# TNFAIP3 – Tumor necrosis factor alpha-induced protein 3, Homo sapiens

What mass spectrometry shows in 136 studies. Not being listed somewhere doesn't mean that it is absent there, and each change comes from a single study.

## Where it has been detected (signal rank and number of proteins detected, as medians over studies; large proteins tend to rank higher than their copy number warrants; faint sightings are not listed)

JJN-3 cells; rank 500 of 8400 (1 study)
LP-1 cells; rank 1600 of 8100 (1 study)
K029A cells; rank 1600 of 6600 (1 study)
NALM-6 cells; rank 1900 of 8100 (1 study)
soleus muscle; rank 1800 of 5800 (1 study)
SNU-C5 cells (Homo sapiens with Escherichia coli); rank 2600 of 9100 (1 study)
aortic smooth muscle cells; rank 2000 of 5300 (1 study)
OPM-2 cells; rank 2500 of 8100 (1 study)
bronchial epithelial cells (Homo sapiens with Severe acute respiratory syndrome coronavirus 2); rank 2000 of 5400 (1 study)
coronary artery smooth muscle cells; rank 1700 of 3800 (1 study)
T cells; rank 1800 of 3900 (2 studies, 1500 to 2000)
granulosa cells; rank 2300 of 5700 (1 study)
bronchial epithelial cells (Homo sapiens with Severe acute respiratory syndrome-related coronavirus); rank 2300 of 5400 (1 study)
colorectal tumor; rank 3200 of 10000 (1 study)
bronchial epithelial cells; rank 2400 of 5500 (1 study)
MOLM-13 cells; rank 2500 of 5800 (1 study)
memory T cells; rank 2500 of 5500 (1 study)
MM.1S cells; rank 2800 of 6800 (5 studies, 1600 to 3300)
iPSC-derived macrophages; rank 3300 of 9100 (1 study)
SCaBER cells; rank 2500 of 5400 (1 study)
placenta barrier model; rank 2900 of 7000 (1 study)
RCC4 cells; rank 2800 of 6300 (1 study)
CD4+ T cells; rank 3200 of 7700 (2 studies, 2200 to 4200)
Hs 578T cells; rank 2800 of 5500 (1 study)
bone marrow plasma cells; rank 2900 of 5900 (1 study)
AML cells; rank 3100 of 6600 (1 study)
K562 cells; rank 3400 of 7700 (3 studies, 3200 to 4200)
liver endothelial cells; rank 3700 of 8400 (1 study)
HUVEC; rank 3200 of 6400 (2 studies, 2200 to 4300)
NCI-H929 cells; rank 3700 of 8500 (1 study)
HMy2.C1R cells; rank 3600 of 7700 (1 study)
SNU-C5 cells; rank 3600 of 8000 (1 study)
bone marrow mesenchymal stem cells; rank 2600 of 4000 (1 study)
THP-1 macrophages; rank 3300 of 5500 (4 studies, 3200 to 4000)
fibroblasts; rank 3800 of 7300 (1 study)
keratinocytes; rank 3100 of 4900 (1 study)
fibroblasts (Homo sapiens with Murine respirovirus); rank 3800 of 7300 (1 study)
AMO-1 cells; rank 3200 of 5300 (1 study)
LPS141 cells; rank 3600 of 6600 (1 study)
kidney tubular epithelial cells; rank 4300 of 9200 (1 study)
MOLT-4 cells; rank 3400 of 5600 (2 studies, 2800 to 4000)
Jurkat cells; rank 3900 of 7100 (8 studies, middle half 3100 to 4500)
naive T cells; rank 3400 of 5400 (1 study)
T2 cells; rank 3200 of 4700 (1 study)
embryoid bodies; rank 4400 of 8900 (1 study)
tumor pericytes; rank 3500 of 5600 (1 study)
LX-2 cells; rank 4100 of 7300 (2 studies, 3200 to 4900)
lymphoma cell lines; rank 4600 of 9100 (1 study)
LM3 cells; rank 3500 of 5300 (1 study)
iPSC-derived endothelial cells; rank 4000 of 6700 (1 study)
EGI-1 cells; rank 3700 of 5800 (1 study)
OECM-1 cells; rank 4000 of 6700 (1 study)
RC-K8 cells; rank 4400 of 7800 (1 study)
gingival fibroblasts (Homo sapiens with Human alphaherpesvirus 1); rank 3600 of 5200 (1 study)
monocyte-derived macrophages; rank 3800 of 5800 (1 study)
THP-1 macrophages (Homo sapiens with Vaccinia virus); rank 4300 of 7200 (1 study)
SK-MEL-28 cells; rank 5300 of 11000 (1 study)
HaCaT cells; rank 4200 of 6600 (1 study)
OE33 cells; rank 3800 of 5500 (1 study)
HaCaT cells (Homo sapiens with Human alphaherpesvirus 1); rank 4200 of 6600 (1 study)
1321N1 cells; rank 5500 of 11000 (1 study)
HFFF-TERT fibroblasts (Homo sapiens with human cytomegalovirus); rank 4500 of 7300 (1 study)
HepG2 cells; rank 4700 of 7800 (2 studies, 4400 to 5000)
KBM-7 cells; rank 4600 of 7500 (1 study)
colorectal cancer organoids; rank 4200 of 6200 (1 study)
mesenchymal stem cells; rank 4300 of 6300 (1 study)
prostate cancer organoids; rank 4600 of 7100 (1 study)
Merkel cell carcinoma xenograft tumor (Homo sapiens with Mus musculus); rank 5600 of 11000 (1 study)
valve interstitial cells; rank 4700 of 7600 (1 study)
SUM159PT cells; rank 4500 of 6400 (3 studies, 3600 to 4900)
brain endothelial cells; rank 5200 of 8500 (1 study)
Huh7 cells; rank 5400 of 8600 (2 studies, 4200 to 6700)
HT-29 cells; rank 5100 of 7500 (1 study)
blood outgrowth endothelial cells; rank 5400 of 8300 (1 study)
A431 cells; rank 5300 of 8000 (2 studies, 5100 to 5500)
foreskin fibroblasts; rank 5600 of 8800 (1 study)
kidney endothelial cells; rank 5500 of 8500 (1 study)
cardiac endothelial cells; rank 5500 of 8400 (1 study)
lung endothelial cells; rank 5600 of 8500 (1 study)
aortic endothelial cells; rank 5600 of 8600 (1 study)
lentoid bodies; rank 5700 of 8700 (1 study)
HEK293 cells; rank 6500 of 11000 (1 study)
MDA-MB-468 cells; rank 6500 of 11000 (1 study)
U2OS cells; rank 5900 of 8700 (1 study)
LS180 cells; rank 6600 of 11000 (1 study)
embryonic stem cells; rank 6200 of 8900 (1 study)

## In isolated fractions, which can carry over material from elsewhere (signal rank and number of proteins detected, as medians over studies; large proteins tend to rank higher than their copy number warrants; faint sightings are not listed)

fibroblasts, organelles (Homo sapiens with Murine respirovirus); rank 720 of 6700 (1 study)
fibroblasts, nucleus (Homo sapiens with Murine respirovirus); rank 1200 of 6600 (1 study)
fibroblasts, cytosol (Homo sapiens with Murine respirovirus); rank 1300 of 5900 (1 study)
Jurkat cells, extracellular vesicles; rank 1300 of 4600 (1 study)

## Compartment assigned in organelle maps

cytosol; SGBS preadipocytes

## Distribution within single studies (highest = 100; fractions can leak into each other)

upper aerodigestive tract cancer cell lines 100, pleura cancer cell lines 92, thyroid cancer cells 86, haematopoietic and lymphoid cancer cell lines 64, down to ovary cancer cell lines 33
HCC1937 cells 100, BT-549 cells 85, HCC1187 cells 65, HCC1954 cells 55, down to MCF7 cells 25
SUM149PT cells 100, BT-20 cells 37, HCC38 cells 35, HCC1419 cells 29, down to MCF7 cells 17
HCC1937 cells 100, BT-549 cells 77, MDA-MB-468 cells 54, MDA-MB-231 cells 51, down to MDA-MB-453 cells 37
embryoid bodies 100, foreskin fibroblasts 57, embryonic stem cells 38
MOLM-13 cells 100, SIG-M5 cells 17, SD-1 cells 16, PLB-985 cells 12, down to KG-1 cells 5
G-361 cells 100, SK-MEL-3 cells 76, SK-MEL-1 cells 54, RPMI-7951 cells 33, down to SH-4 cells 27
SUP-B15 cells 100, NALL-1 cells 85, ALL-PO cells 69, COG-LL-356h cells 67, down to CCRF-HSB-2 cells 14

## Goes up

NS1 G184R vs NS1 G184 virus (dsRNA-binding mutant, F103/M106 background) — human A549 cells — quantified only in dsRBD mutant FM G184R (n=6)
influenza A virus infection (18 h) vs mock — human A549 cells — 1.9x (n=3)
adrenocortical tumour vs normal adrenal tissue — adrenal gland tissue from children — 1.8x (n=32)
nsp15 K290A EndoU mutant vs wild-type SARS-CoV-2 (72 h) — human stem cell-derived lung alveolar type II epithelial cells — 1.9x (n=3)
EBV infection (7 days) vs uninfected — primary B cells isolated from human peripheral blood and cultured — 1.9x (n=3)
EBV infection (14 days) vs uninfected — primary B cells isolated from human peripheral blood and cultured — 2.3x (n=3)
EBV infection (28 days) vs uninfected — primary B cells isolated from human peripheral blood and cultured — 2.5x (n=3)
RS-35d (20 µM, 24 h) vs DMSO vehicle — human BxPC-3 pancreatic ductal adenocarcinoma cells — 8x (n=3)
TNFa-mix vs untreated — human Caco-2 cells — 11x (n=6)
24 h after BCR stimulation vs before stimulation — primary chronic lymphocytic leukemia B cells from peripheral blood of patients, cultured ex vivo — quantified only in 24 h (n=6)
48 h after BCR stimulation vs before stimulation — primary chronic lymphocytic leukemia B cells from peripheral blood of patients, cultured ex vivo — quantified only in 48 h (n=6)
96 h after BCR stimulation vs before stimulation — primary chronic lymphocytic leukemia B cells from peripheral blood of patients, cultured ex vivo — quantified only in 96 h (n=6)
everolimus vs DMSO — CT5-3hTERT cancer-associated fibroblast spheroids — 1.7x (n=3)
omipalisib vs DMSO — CT5-3hTERT cancer-associated fibroblast spheroids — 1.7x (n=3)
Torin plus ATR inhibitor vs Torin alone — cultured human cells (FamC set) — 1.6x (n=4)
embryoid body differentiation vs undifferentiated stem cells — embryoid bodies differentiated from human HS980 embryonic stem cells vs human HS980 embryonic stem cells — 2.6x (n=3)
Q-VD-OPh vs DMSO vehicle — normal human epidermal keratinocytes cultured from neonatal foreskin — 3x (n=3)
Sendai virus infection vs uninfected — subcellular fractions of human fibroblast cells — 1.7x (n=3)
Sendai virus (4 h) vs uninfected — human fibroblast cells — 1.6x (n=2)
Sendai virus (6 h) vs uninfected — human fibroblast cells — 3x (n=2)
Sendai virus (8 h) vs uninfected — human fibroblast cells — 3.4x (n=2)
HSV-1 infection 36 h vs 0 h — human gingival fibroblasts cultured in vitro — 5.2x (n=3)
HSV-1 infection 48 h vs 0 h — human gingival fibroblasts cultured in vitro — 4.9x (n=3)
HSV-1 infection 72 h vs 0 h — human gingival fibroblasts cultured in vitro — 4.7x (n=3)
10 mM FAC vs untreated — human Huh7 hepatoma cells — 1.6x (n=4)
10 mM FAC with copper vs untreated — human Huh7 hepatoma cells — 1.8x (n=4)
day 1 vs day 0 of neuronal differentiation — H9 human embryonic stem cells differentiating into induced neurons by NGN2 induction — 1.6x (n=2)
day 2 vs day 0 of neuronal differentiation — H9 human embryonic stem cells differentiating into induced neurons by NGN2 induction — 1.5x (n=2)
LPS and flagellin (3 h) vs untreated — preterm infant-derived intestinal epithelial organoid monolayers — 2x (n=30)
TNFα and IL-1β stimulation (7 days) vs unstimulated — small extracellular vesicles from the supernatant of human iPSC-derived astrocytes — quantified only in TNFα+IL-1β D7 (n=5)
TNFα and IL-1β stimulation (14 days) vs unstimulated — small extracellular vesicles from the supernatant of human iPSC-derived astrocytes — quantified only in TNFα+IL-1β D14 (n=5)
iPSC-derived endothelial cells (day 21) vs undifferentiated iPSCs — human iPSC-derived endothelial cells vs human induced pluripotent stem cells — quantified only in iEC (n=3)
day 17 of differentiation vs day 0 — human induced pluripotent stem cells differentiated into keratinocytes in culture — quantified only in Day 17 (n=5)
LPS (6 h) vs unstimulated — human iPSC-derived macrophages (KOLF2 line) differentiated in culture — 5.4x (n=3)
LPS (24 h) vs unstimulated — human iPSC-derived macrophages (KOLF2 line) differentiated in culture — 2.4x (n=3)
day 4 of differentiation vs day 0 iPSCs — human Ff-I01 iPSCs differentiated into hepatocyte-like cells in 2D culture — 2.3x (n=2)
day 7 of differentiation vs day 0 iPSCs — human Ff-I01 iPSCs differentiated into hepatocyte-like cells in 2D culture — 1.9x (n=3)
day 9 of differentiation vs day 0 iPSCs — human Ff-I01 iPSCs differentiated into hepatocyte-like cells in 2D culture — 2.3x (n=3)
day 11 of differentiation vs day 0 iPSCs — human Ff-I01 iPSCs differentiated into hepatocyte-like cells in 2D culture — 2.3x (n=3); this study has 2 more such comparisons
erdafitinib-resistant vs parental — human JMSU1 bladder cancer cells — 1.9x (n=3)
activation for 6 h vs unstimulated — human Jurkat T cells — 1.8x (n=3)
activation for 18 h vs unstimulated — human Jurkat T cells — 2.6x (n=3)
TGF-β1 vs untreated — conditioned medium of human LX-2 hepatic stellate cell line — 2.2x (n=4)
stimulation (anti-CD3/CD28, IL-12, IL-18, 18 h) vs IL-2 only — IL-2 expanded human MAIT cells isolated from blood and cultured — 1.9x (n=4)
LPS (4 h) vs untreated — human monocyte-derived dendritic cells differentiated in culture from blood monocytes — 3.9x (n=5)
IFN-γ (24 h) vs no IFN-γ, both with negative control siRNA — human NCI-H1944 lung adenocarcinoma cells — 1.4x (n=3)
IFN-γ (48 h) vs no IFN-γ, both with negative control siRNA — human NCI-H1944 lung adenocarcinoma cells — 1.4x (n=3)
IFN-γ (24 h) vs no IFN-γ, both with PTP4A1 siRNA — human NCI-H1944 lung adenocarcinoma cells — 1.5x (n=3)
IFN-γ (48 h) vs no IFN-γ, both with PTP4A1 siRNA — human NCI-H1944 lung adenocarcinoma cells — 1.4x (n=3)
ATG9A knockout vs sgGAL4 control — human OVCAR-8 ovarian cancer cells — 2x (n=3)
PRLX-93936 (500 nM, 6 h) vs DMSO — human PANC-1 pancreatic cancer cells — 2.8x (n=2)
PRLX-93936 (500 nM, 10 h) vs DMSO — human PANC-1 pancreatic cancer cells — 3x (n=3)
500 nM brequinar (7 days) vs DMSO — human PaTu-8902 pancreatic cancer cells — 1.9x (n=3)
5 uM brequinar (7 days) vs DMSO — human PaTu-8902 pancreatic cancer cells — 2x (n=3)
IL-1β priming vs unprimed — conditioned medium of placenta-derived mesenchymal stromal cells from human donors — 3.6x (n=3)
12 h after enzymatic dissociation vs undissociated monolayer — human induced pluripotent stem cell-derived retinal pigment epithelium monolayers — 1.5x (n=3)
10 µM TBBPA vs DMSO (8 days) — in vitro differentiated human SGBS adipocytes — 2.3x (n=4)
10 µM TCBPA vs DMSO (8 days) — in vitro differentiated human SGBS adipocytes — 2.1x (n=4)
EPEC-0 infection (2 h) vs uninfected — human SNU-C5 colorectal cancer cells — 1.7x (n=2)
EPEC-2 infection (2 h) vs uninfected — human SNU-C5 colorectal cancer cells — 1.7x (n=2)
EPEC-1 TirAA infection (2 h) vs uninfected — human SNU-C5 colorectal cancer cells — 1.8x (n=2)
hypoxia vs normoxia, both at pH 6.4 — human SW1222 colorectal cancer cells — 2.6x (n=3)
acidic pH 6.4 vs pH 7.4, both in hypoxia — human SW1222 colorectal cancer cells — 2.3x (n=3)
chronic vs acute stimulation at day 6 — in vitro stimulated primary human T cells — 3.2x (n=3)
LPS (100 ng/ml, 8 h) vs unstimulated — PMA-differentiated human THP-1 cells expressing dCas9-KRAB (CRISPRi) — 2.3x (n=6)
heat-inactivated MVA (12 h) vs mock-infected (12 h) — PMA-differentiated human THP-1 macrophages — 1.6x (n=2)
prostratin vs untreated — human U1 promonocytic cells latently infected with HIV-1 — 1.5x (n=3)
prostratin vs untreated — human U937 promonocytic cells — 1.6x (n=3)
DON plus prostratin vs untreated — human U937 promonocytic cells — 1.7x (n=3)

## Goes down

osteogenic induction for 14 days vs growth medium (day 0), mock control cells — human ASC/TERT1 adipose-derived mesenchymal stem cells carrying an empty vector — 2.4x (n=3)
gefitinib-resistant HCC827/GR vs parental HCC827 — human HCC827 lung adenocarcinoma cells — quantified only in HCC827 parental (n=3)
Inflachromene (5 days) vs untreated — proliferative early-passage human IMR90 lung fibroblasts — 1.9x (n=3)
chronic BRAF-inhibitor resistant vs parental, both DMSO-treated — human K029A melanoma cells — 3.9x (n=3)
E14 (1 µM, 18 h) vs DMSO — human MM.1S multiple myeloma cells — 1.8x (n=4)
radioresistant OE33R vs parental radiosensitive OE33P — human OE33 oesophageal adenocarcinoma cells — 1.8x (n=4)

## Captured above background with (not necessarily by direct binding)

APEX2-ULK1 vs APEX2 alone, both with non-targeting siRNA — APEX2 proximity-labelling streptavidin pull-downs from human HEK293 Flp-In T-REx cells — 4.6x (n=3)
APEX2-ULK1 vs APEX2 alone, both with FIP200 siRNA — APEX2 proximity-labelling streptavidin pull-downs from human HEK293 Flp-In T-REx cells — 3x (n=3)
TurboID-TMEM192 vs cytosolic TurboID-NES, both after starvation and replenishment — streptavidin pull-downs of biotinylated proteins from human Flp-In T-REx 293 cells expressing TurboID fusions — quantified only in TMEM192 replenished (n=3)
Kv1.3-TurboID fusion pull-down vs non-TurboID control pull-down — streptavidin pull-downs of biotinylated proteins from human Jurkat T cells — quantified only in Kv1.3-TurboID (n=3)
biotinylated TNF pulldown vs unlabeled TNF control — TNF receptor complexes pulled down with TNF from human melanoma cells — 67x (n=3)
G3BP1-APEX vs NES-APEX pull-down, both with DMSO and arsenate stress — streptavidin pull-downs of APEX-biotinylated proteins from tetracycline-induced human U2OS cells under sodium arsenate stress — 2.4x (n=3)
APEX2-ULK1 wild type vs APEX2 alone, both tethered to mitochondria — APEX2 proximity-labelling streptavidin pull-downs from human U2OS Flp-In T-REx cells expressing mitochondria-anchored FRB-FIS1 — 3.9x (n=3)

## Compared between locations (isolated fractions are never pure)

late vs early endosomes, infected without amphotericin B — Homo sapiens A549 cells — 2x higher (n=3)
nucleus vs cytosol, resting cells — Homo sapiens CD4+ T cells — 1.6x lower (n=3)
membrane/organelle fraction vs cytosol, resting cells — Homo sapiens CD4+ T cells — 1.6x lower (n=3)
100,000 g pellet vs 10,000 g pellet — extracellular vesicles from conditioned medium of human Jurkat cells — 6.4x higher (n=3)

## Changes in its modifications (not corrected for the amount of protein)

K81 ubiquitination (GlyGly on lysine) (A0A087WXL5): treated vs untreated — human cultured cells used for NOD2 signaling experiments, enriched for ubiquitin remnant peptides — 3.3x higher (n=4)
S381 phosphorylation (P21580): semaglutide (100 nM) vs buffer with 10 mM glucose — human pancreatic islets from an organ donor — 4.8x lower (n=4)
S423 phosphorylation (P21580): 10% serum (10 min) vs untreated — human cardiac myocytes (HCM) in culture — 2.7x higher (n=4)
S537 phosphorylation (P21580): hypoxia and glucose deprivation vs normoxia and glucose-replete — human 5637 bladder cancer cells — 3x higher (n=3)
S573 phosphorylation (P21580): 10% serum (10 min) vs untreated — human cardiac myocytes (HCM) in culture — 1.9x lower (n=4)
S575 phosphorylation (P21580): 10% serum (10 min) vs untreated — human cardiac myocytes (HCM) in culture — 1.9x lower (n=4)
S575 phosphorylation (P21580): MRTX1257 (24 h) vs DMSO — human NCI-H358 lung cancer cells — 1.5x lower (n=4)
S645 phosphorylation (P21580): CT45 siRNA vs control siRNA, untreated — human 59M ovarian cancer cells — 2.3x lower (n=4)
S645 phosphorylation (P21580): MRTX1257 (24 h) vs DMSO — human NCI-H358 lung cancer cells — 1.4x lower (n=4)
S729 phosphorylation (P21580): hypoxia and glucose deprivation vs normoxia and glucose-replete — human 5637 bladder cancer cells — 2.5x higher (n=3)